**LOC100798113 phosphoglycolate phosphatase in Glycine max [I1N415]**

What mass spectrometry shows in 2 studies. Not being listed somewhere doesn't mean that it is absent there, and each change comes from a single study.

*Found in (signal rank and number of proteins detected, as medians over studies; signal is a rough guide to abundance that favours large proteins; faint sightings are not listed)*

- leaf — rank 280 of 4000 (2 studies, 260 to 290)
- leaf (Glycine max with Tetranychus urticae) — rank 280 of 840 (1 study)

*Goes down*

- leaves of soybean plants (Glycine max); Tetranychus urticae infestation (21 days) vs not infested: 2.2x (n=3)